Proteins in immunodepleted serum of human infants not exposed to Zika virus

Serum was collected from infants aged 3 to 23 months whose mothers tested negative for Zika virus during pregnancy; they serve as unexposed controls in a study of in utero Zika exposure. Before digestion, the serum was passed through an immunoaffinity cartridge that removes most of the 14 most abundant serum proteins, including albumin, immunoglobulins, transferrin, haptoglobin, complement C3 and apolipoproteins A-I and A-II. This depletion lets less abundant proteins be detected, but it distorts relative amounts, so the depleted proteins appear far lower than they are in blood.

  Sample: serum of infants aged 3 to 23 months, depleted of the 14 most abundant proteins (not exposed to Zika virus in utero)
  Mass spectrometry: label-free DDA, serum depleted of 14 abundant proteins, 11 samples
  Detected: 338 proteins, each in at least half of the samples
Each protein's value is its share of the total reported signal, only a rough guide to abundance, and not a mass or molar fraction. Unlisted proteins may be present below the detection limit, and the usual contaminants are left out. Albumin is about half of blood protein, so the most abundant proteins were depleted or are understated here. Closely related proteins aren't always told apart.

Rank,Gene name,Description,Amount (ppm),Seen in
1,C3,Complement C3,120000,11/11
2,HPX,Hemopexin,99000,11/11
3,GC,Vitamin D-binding protein,72000,11/11
4,CP,Ceruloplasmin,66000,11/11
5,APOB,Apolipoprotein B-100,43000,11/11
6,AHSG,Alpha-2-HS-glycoprotein,41000,11/11
7,CFB,Complement factor B,40000,11/11
8,CFH,Complement factor H,36000,11/11
9,PLG,Plasminogen,32000,11/11
10,ITIH2,Inter-alpha-trypsin inhibitor heavy chain H2,29000,11/11
11,KNG1,Kininogen-1,21000,11/11
12,ITIH1,Inter-alpha-trypsin inhibitor heavy chain H1,19000,11/11
13,A1BG,Alpha-1B-glycoprotein,18000,11/11
14,F2,Prothrombin,18000,11/11
15,APOA4,Apolipoprotein A-IV,16000,11/11
16,ITIH4,Inter-alpha-trypsin inhibitor heavy chain H4,15000,11/11
17,A2M,Alpha-2-macroglobulin,15000,11/11
18,GSN,Gelsolin,11000,11/11
19,AFM,Afamin,11000,11/11
20,SERPIND1,Heparin cofactor 2,11000,11/11
21,TF,Serotransferrin,10000,11/11
22,VTN,Vitronectin,10000,11/11
23,SERPINC1,Antithrombin-III,10000,11/11
24,CLU,Clusterin,9600,11/11
25,APOH,Beta-2-glycoprotein 1,8900,11/11
26,SERPINA3,Alpha-1-antichymotrypsin,7600,11/11
27,HRG,Histidine-rich glycoprotein,7200,11/11
28,PPBP,Platelet basic protein,7200,11/11
29,C5,Complement C5,7200,11/11
30,CFI,Complement factor I,6800,11/11
31,AMBP,Protein AMBP,6800,11/11
32,APOA2,Apolipoprotein A-II,6500,11/11
33,FN1,Fibronectin,6000,11/11
34,C7,Complement component C7,5700,11/11
35,C9,Complement component C9,5700,11/11
36,C6,Complement component C6,5500,11/11
37,C1R,Complement C1r subcomponent,5500,11/11
38,TTR,Transthyretin,5500,11/11
39,LUM,Lumican,5200,11/11
40,AGT,Angiotensinogen,5000,11/11
41,C1S,Complement C1s subcomponent,4800,11/11
42,C1QB,Complement C1q subcomponent subunit B,4800,11/11
43,C1QC,Complement C1q subcomponent subunit C,4700,11/11
44,PGLYRP2,N-acetylmuramoyl-L-alanine amidase,4700,11/11
45,APOE,Apolipoprotein E,4400,11/11
46,RBP4,Retinol-binding protein 4,4300,11/11
47,C8B,Complement component C8 beta chain,4000,11/11
48,C8A,Complement component C8 alpha chain,3900,11/11
49,HP,Haptoglobin,3600,11/11
50,CPN2,Carboxypeptidase N subunit 2,3500,11/11
51,C2,Complement C2,3300,11/11
52,C8G,Complement component C8 gamma chain,3000,11/11
53,ITIH3,Inter-alpha-trypsin inhibitor heavy chain H3,3000,11/11
54,LRG1,Leucine-rich alpha-2-glycoprotein,3000,11/11
55,APCS,Serum amyloid P-component,2900,11/11
56,SERPINF2,Alpha-2-antiplasmin,2700,11/11
57,SERPING1,Plasma protease C1 inhibitor,2700,11/11
58,SERPINF1,Pigment epithelium-derived factor,2600,11/11
59,THBS1,Thrombospondin-1,2500,11/11
60,F12,Coagulation factor XII,2500,11/11
61,SERPINA6,Corticosteroid-binding globulin,2400,11/11
62,C1QA,Complement C1q subcomponent subunit A,2400,11/11
63,KLKB1,Plasma kallikrein,1900,11/11
64,FCN3,Ficolin-3,1700,11/11
65,ATRN,Attractin,1700,11/11
66,ALB,Albumin,1600,11/11
67,CPN1,Carboxypeptidase N catalytic chain,1600,11/11
68,HABP2,Factor VII-activating protease,1600,11/11
69,CLEC3B,Tetranectin,1400,11/11
70,PROS1,Vitamin K-dependent protein S,1400,11/11
71,VASN,Vasorin,1400,11/11
72,IGFALS,Insulin-like growth factor-binding protein complex acid labile subunit,1400,11/11
73,SHBG,Sex hormone-binding globulin,1300,11/11
74,F5,Coagulation factor V,1100,11/11
75,BCHE,Cholinesterase,1000,11/11
76,F13B,Coagulation factor XIII B chain,1000,11/11
77,APOA1,Apolipoprotein A-I,1000,11/11
78,CPB2,Carboxypeptidase B2,1000,11/11
79,F10,Coagulation factor X,970,11/11
80,SERPINA7,Thyroxine-binding globulin,970,11/11
81,VWF,von Willebrand factor,910,11/11
82,SERPINA4,Kallistatin,910,11/11
83,C4B,Complement C4-B,740,11/11
84,PF4,Platelet factor 4,700,11/11
85,APOC3,Apolipoprotein C-III,690,11/11
86,HBA1,Hemoglobin subunit alpha,670,11/11
87,FGA,Fibrinogen alpha chain,660,11/11
88,MST1,Hepatocyte growth factor-like protein,640,11/11
89,ECM1,Extracellular matrix protein 1,640,11/11
90,BTD,Biotinidase,610,11/11
91,B2M,Beta-2-microglobulin,550,11/11
92,HBB,Hemoglobin subunit beta,520,11/11
93,HGFAC,Hepatocyte growth factor activator serine protease,520,11/11
94,CFP,Properdin,510,11/11
95,APOC2,Apolipoprotein C-II,500,11/11
96,F11,Coagulation factor XI,500,11/11
97,C1RL,Complement C1r subcomponent-like protein,470,11/11
98,SPARC,SPARC,440,11/11
99,SERPINA10,Protein Z-dependent protease inhibitor,440,11/11
100,ABI3BP,Target of Nesh-SH3,430,11/11
101,PRG4,Proteoglycan 4,430,11/11
102,FBLN1,Fibulin-1,430,11/11
103,GPLD1,Phosphatidylinositol-glycan-specific phospholipase D,430,11/11
104,CDH5,Cadherin-5,420,11/11
105,TNXB,Tenascin-X,420,11/11
106,SELENOP,Selenoprotein P,410,11/11
107,SERPINA1,Alpha-1-antitrypsin,410,11/11
108,CD14,Monocyte differentiation antigen CD14,400,11/11
109,PI16,Peptidase inhibitor 16,380,11/11
110,LBP,Lipopolysaccharide-binding protein,380,11/11
111,IGFBP3,Insulin-like growth factor-binding protein 3,380,11/11
112,SELL,L-selectin,370,11/11
113,FETUB,Fetuin-B,370,11/11
114,GPX3,Glutathione peroxidase 3,340,11/11
115,PROC,Vitamin K-dependent protein C,340,11/11
116,MASP1,Mannan-binding lectin serine protease 1,320,11/11
117,PON1,Serum paraoxonase/arylesterase 1,320,11/11
118,APOC1,Apolipoprotein C-I,310,11/11
119,ORM1,Alpha-1-acid glycoprotein 1,300,11/11
120,MBL2,Mannose-binding protein C,290,11/11
121,COMP,Cartilage oligomeric matrix protein,280,11/11
122,PROZ,Vitamin K-dependent protein Z,270,11/11
123,LCP1,Plastin-2,270,11/11
124,APOM,Apolipoprotein M,250,11/11
125,CFHR2,Complement factor H-related protein 2,230,11/11
126,C4A,Complement C4-A,230,11/11
127,CFD,Complement factor D,210,11/11
128,GP1BA,Platelet glycoprotein Ib alpha chain,200,11/11
129,CD44,CD44 antigen,190,11/11
130,TAGLN2,Transgelin-2,190,11/11
131,FCGBP,IgGFc-binding protein,180,11/11
132,DBH,Dopamine beta-hydroxylase,170,11/11
133,LPA,Apolipoprotein(a),170,11/11
134,VCAM1,Vascular cell adhesion protein 1,170,11/11
135,GGH,Gamma-glutamyl hydrolase,160,11/11
136,GP5,Platelet glycoprotein V,160,11/11
137,MMRN1,Multimerin-1,160,11/11
138,QSOX1,Sulfhydryl oxidase 1,160,11/11
139,CST3,Cystatin-C,160,11/11
140,COL1A1,Collagen alpha-1(I) chain,160,11/11
141,ADIPOQ,Adiponectin,140,11/11
142,F9,Coagulation factor IX,140,11/11
143,IGFBP2,Insulin-like growth factor-binding protein 2,140,11/11
144,NCAM1,Neural cell adhesion molecule 1,140,11/11
145,THBS4,Thrombospondin-4,130,11/11
146,IGF2,Insulin-like growth factor 2,130,11/11
147,LYZ,Lysozyme C,130,11/11
148,ARHGDIB,Rho GDP-dissociation inhibitor 2,120,11/11
149,IGHM,Immunoglobulin heavy constant mu,120,11/11
150,AZGP1,Zinc-alpha-2-glycoprotein,120,11/11
151,ACTB,"Actin, cytoplasmic 1",120,11/11
152,POSTN,Periostin,120,11/11
153,SPP2,Secreted phosphoprotein 24,110,11/11
154,LYVE1,Lymphatic vessel endothelial hyaluronic acid receptor 1,110,11/11
155,PRDX2,Peroxiredoxin-2,100,11/11
156,HSPA5,Endoplasmic reticulum chaperone BiP,100,11/11
157,CFHR1,Complement factor H-related protein 1,98,11/11
158,TGFBI,Transforming growth factor-beta-induced protein ig-h3,95,11/11
159,PZP,Pregnancy zone protein,95,11/11
160,MASP2,Mannan-binding lectin serine protease 2,94,11/11
161,CHL1,Neural cell adhesion molecule L1-like protein,92,11/11
162,NRP1,Neuropilin-1,90,11/11
163,ENPP2,Autotaxin,87,11/11
164,EFEMP1,EGF-containing fibulin-like extracellular matrix protein 1,86,11/11
165,MAN1A1,"Mannosyl-oligosaccharide 1,2-alpha-mannosidase IA",85,11/11
166,DPP4,Dipeptidyl peptidase 4,83,11/11
167,PTGDS,Prostaglandin-H2 D-isomerase,81,11/11
168,CD163,Scavenger receptor cysteine-rich type 1 protein M130,79,11/11
169,TIMP1,Metalloproteinase inhibitor 1,79,11/11
170,SAA4,Serum amyloid A-4 protein,77,11/11
171,FGG,Fibrinogen gamma chain,75,11/11
172,PEPD,Xaa-Pro dipeptidase,75,11/11
173,C4BPA,C4b-binding protein alpha chain,75,11/11
174,PFN1,Profilin-1,72,11/11
175,ICAM2,Intercellular adhesion molecule 2,68,11/11
176,ALDOA,Fructose-bisphosphate aldolase A,67,11/11
177,ANPEP,Aminopeptidase N,66,11/11
178,APOC4,Apolipoprotein C-IV,64,11/11
179,CRP,C-reactive protein,64,11/11
180,CD5L,CD5 antigen-like,62,11/11
181,SRGN,Serglycin,62,11/11
182,LCAT,Phosphatidylcholine-sterol acyltransferase,61,11/11
183,BLVRB,Flavin reductase (NADPH),61,10/11
184,LDHB,L-lactate dehydrogenase B chain,59,11/11
185,ANG,Angiogenin,58,11/11
186,ACAN,Aggrecan core protein,58,11/11
187,ADAMTS13,A disintegrin and metalloproteinase with thrombospondin motifs 13,57,11/11
188,APOL1,Apolipoprotein L1,57,11/11
189,CRTAC1,Cartilage acidic protein 1,56,11/11
190,SERPINA5,Plasma serine protease inhibitor,55,11/11
191,COLEC11,Collectin-11,53,11/11
192,ICAM1,Intercellular adhesion molecule 1,53,11/11
193,PCYOX1,Prenylcysteine oxidase 1,51,11/11
194,TNC,Tenascin,49,11/11
195,OLFM1,Noelin,48,11/11
196,CDH1,Cadherin-1,47,11/11
197,OMD,Osteomodulin,45,11/11
198,COL6A3,Collagen alpha-3(VI) chain,44,11/11
199,TMSB4X,Thymosin beta-4,43,11/11
200,CFHR5,Complement factor H-related protein 5,41,11/11
201,COL6A1,Collagen alpha-1(VI) chain,41,11/11
202,AOC3,Amine oxidase [copper-containing] 3,40,11/11
203,IL1RAP,Interleukin-1 receptor accessory protein,40,11/11
204,LGALS3BP,Galectin-3-binding protein,40,11/11
205,F13A1,Coagulation factor XIII A chain,39,11/11
206,DSG2,Desmoglein-2,38,11/11
207,LILRA3,Leukocyte immunoglobulin-like receptor subfamily A member 3,37,11/11
208,CD93,Complement component C1q receptor,37,11/11
209,PTPRG,Receptor-type tyrosine-protein phosphatase gamma,36,11/11
210,IGFBP4,Insulin-like growth factor-binding protein 4,35,11/11
211,IGHG3,Immunoglobulin heavy constant gamma 3,35,11/11
212,CA1,Carbonic anhydrase 1,34,10/11
213,PVR,Poliovirus receptor,34,11/11
214,RARRES2,Retinoic acid receptor responder protein 2,32,11/11
215,APOD,Apolipoprotein D,32,11/11
216,HSPG2,Basement membrane-specific heparan sulfate proteoglycan core protein,32,11/11
217,FLNA,Filamin-A,32,9/11
218,TREML1,Trem-like transcript 1 protein,31,11/11
219,PLXDC2,Plexin domain-containing protein 2,30,11/11
220,ORM2,Alpha-1-acid glycoprotein 2,30,11/11
221,PDLIM1,PDZ and LIM domain protein 1,30,11/11
222,IGFBP5,Insulin-like growth factor-binding protein 5,29,11/11
223,PCOLCE,Procollagen C-endopeptidase enhancer 1,28,11/11
224,PLTP,Phospholipid transfer protein,28,11/11
225,CDH13,Cadherin-13,25,11/11
226,ANGPTL3,Angiopoietin-related protein 3,25,11/11
227,MINPP1,Multiple inositol polyphosphate phosphatase 1,25,11/11
228,CAT,Catalase,24,11/11
229,COLEC10,Collectin-10,23,11/11
230,SPARCL1,SPARC-like protein 1,22,11/11
231,CTSD,Cathepsin D,20,11/11
232,PF4V1,Platelet factor 4 variant,20,11/11
233,MMP2,72 kDa type IV collagenase,20,11/11
234,LAMP2,Lysosome-associated membrane glycoprotein 2,18,11/11
235,ICOSLG,ICOS ligand,18,11/11
236,FCN2,Ficolin-2,18,11/11
237,LAMP1,Lysosome-associated membrane glycoprotein 1,17,11/11
238,MMRN2,Multimerin-2,17,11/11
239,PPIA,Peptidyl-prolyl cis-trans isomerase A,16,11/11
240,FAP,Prolyl endopeptidase FAP,16,11/11
241,IGFBP1,Insulin-like growth factor-binding protein 1,16,11/11
242,F7,Coagulation factor VII,15,11/11
243,S100A9,Protein S100-A9,15,10/11
244,LTBP1,Latent-transforming growth factor beta-binding protein 1,15,11/11
245,COL2A1,Collagen alpha-1(II) chain,15,11/11
246,IGHG1,Immunoglobulin heavy constant gamma 1,14,10/11
247,PRG2,Bone marrow proteoglycan,14,11/11
248,CTBS,Di-N-acetylchitobiase,14,11/11
249,IGFBP6,Insulin-like growth factor-binding protein 6,14,11/11
250,TFRC,Transferrin receptor protein 1,13,11/11
251,EXTL2,Exostosin-like 2,13,11/11
252,KIT,Mast/stem cell growth factor receptor Kit,13,11/11
253,PODXL,Podocalyxin,12,11/11
254,OAF,Out at first protein homolog,12,11/11
255,SH3BGRL3,SH3 domain-binding glutamic acid-rich-like protein 3,12,11/11
256,SOD3,Extracellular superoxide dismutase [Cu-Zn],12,11/11
257,FLT4,Vascular endothelial growth factor receptor 3,12,11/11
258,ACTA1,"Actin, alpha skeletal muscle",11,11/11
259,DEFA1,Neutrophil defensin 1,11,11/11
260,ISLR,Immunoglobulin superfamily containing leucine-rich repeat protein,11,10/11
261,CADM1,Cell adhesion molecule 1,11,11/11
262,B4GAT1,"Beta-1,4-glucuronyltransferase 1",11,11/11
263,FCGR3B,Low affinity immunoglobulin gamma Fc region receptor III-B,10,8/11
264,COL5A1,Collagen alpha-1(V) chain,10,11/11
265,VNN1,Pantetheinase,10,11/11
266,S100A8,Protein S100-A8,10,10/11
267,PROCR,Endothelial protein C receptor,10,11/11
268,MSN,Moesin,10,11/11
269,HBG1,Hemoglobin subunit gamma-1,9.6,9/11
270,GNPTG,N-acetylglucosamine-1-phosphotransferase subunit gamma,9.5,11/11
271,COL11A2,Collagen alpha-2(XI) chain,9.2,11/11
272,HYOU1,Hypoxia up-regulated protein 1,9.2,11/11
273,MMP9,Matrix metalloproteinase-9,9.1,10/11
274,MCAM,Cell surface glycoprotein MUC18,9,11/11
275,CD109,CD109 antigen,9,11/11
276,IGKC,Immunoglobulin kappa constant,8.9,10/11
277,IGF1,Insulin-like growth factor 1,8.6,10/11
278,IL6ST,Interleukin-6 receptor subunit beta,8.5,11/11
279,NID1,Nidogen-1,8.4,11/11
280,HPSE,Heparanase,8.3,11/11
281,CALR,Calreticulin,8.2,11/11
282,LTF,Lactotransferrin,8,8/11
283,DPEP2,Dipeptidase 2,7.9,11/11
284,GOLM1,Golgi membrane protein 1,7.8,10/11
285,CNDP1,Beta-Ala-His dipeptidase,7.8,9/11
286,ADA2,Adenosine deaminase 2,7.6,11/11
287,MPO,Myeloperoxidase,7.6,9/11
288,TPM4,Tropomyosin alpha-4 chain,7.6,6/11
289,HLA-C,"HLA class I histocompatibility antigen, C alpha chain",7.6,11/11
290,SOD1,Superoxide dismutase [Cu-Zn],7.6,11/11
291,MAN2A1,Alpha-mannosidase 2,7.5,11/11
292,COL3A1,Collagen alpha-1(III) chain,7.4,11/11
293,NAGLU,Alpha-N-acetylglucosaminidase,7.3,11/11
294,PTPRJ,Receptor-type tyrosine-protein phosphatase eta,7.2,11/11
295,YWHAZ,14-3-3 protein zeta/delta,7.1,11/11
296,TIMP2,Metalloproteinase inhibitor 2,7,10/11
297,ITGB1,Integrin beta-1,6.9,11/11
298,LRP1,Prolow-density lipoprotein receptor-related protein 1,6.8,10/11
299,VCL,Vinculin,6.8,11/11
300,FUCA1,Tissue alpha-L-fucosidase,6.5,11/11
301,APOF,Apolipoprotein F,6.5,11/11
302,HBD,Hemoglobin subunit delta,6.4,9/11
303,ADGRG2,Adhesion G-protein coupled receptor G2,6.4,11/11
304,CAVIN2,Caveolae-associated protein 2,6.1,7/11
305,HPR,Haptoglobin-related protein,6.1,7/11
306,CILP2,Cartilage intermediate layer protein 2,5.6,11/11
307,FUCA2,Plasma alpha-L-fucosidase,5.6,10/11
308,FGB,Fibrinogen beta chain,5.4,6/11
309,INHBC,Inhibin beta C chain,5.4,11/11
310,FSTL1,Follistatin-related protein 1,5.3,10/11
311,FCGR3A,Low affinity immunoglobulin gamma Fc region receptor III-A,5.3,10/11
312,CTSB,Cathepsin B,5.1,11/11
313,RNASE1,Ribonuclease pancreatic,5,10/11
314,TGFB1,Transforming growth factor beta-1 proprotein,4.9,10/11
315,HSP90B1,Endoplasmin,4.9,10/11
316,BPGM,Bisphosphoglycerate mutase,4.5,10/11
317,HEG1,Protein HEG homolog 1,4.4,11/11
318,H6PD,GDH/6PGL endoplasmic bifunctional protein,4.2,9/11
319,MEGF8,Multiple epidermal growth factor-like domains protein 8,4.2,11/11
320,CLSTN1,Calsyntenin-1,3.9,11/11
321,IGHA1,Immunoglobulin heavy constant alpha 1,3.9,9/11
322,MTPN,Myotrophin,3.9,10/11
323,ACE,Angiotensin-converting enzyme,3.8,10/11
324,B4GALT1,"Beta-1,4-galactosyltransferase 1",3.3,11/11
325,CA2,Carbonic anhydrase 2,3.2,7/11
326,ZYX,Zyxin,3,6/11
327,CACNA2D1,Voltage-dependent calcium channel subunit alpha-2/delta-1,2.9,9/11
328,MARCO,Macrophage receptor MARCO,2.7,8/11
329,SAA2,Serum amyloid A-2 protein,2.5,8/11
330,SAA1,Serum amyloid A-1 protein,2.5,6/11
331,CR2,Complement receptor type 2,2.4,9/11
332,PCDH12,Protocadherin-12,2.1,7/11
333,CDH6,Cadherin-6,2.1,10/11
334,PKM,Pyruvate kinase PKM,1.9,8/11
335,CSF1R,Macrophage colony-stimulating factor 1 receptor,1.9,10/11
336,SERPINA11,Serpin A11,1.5,8/11
337,NEO1,Neogenin,0.63,8/11
338,APLP2,Amyloid beta precursor like protein 2,0.52,9/11

Complement components, coagulation factors, protease inhibitors and carrier proteins such as hemopexin, vitamin D-binding protein and ceruloplasmin lead the list, as expected for plasma once its dominant proteins are removed. Complement C3 still ranks first despite being a depletion target, because removal is incomplete and C3 is very abundant in blood. The 11 control runs come from 10 infants, so at least one is a repeat rather than an independent individual.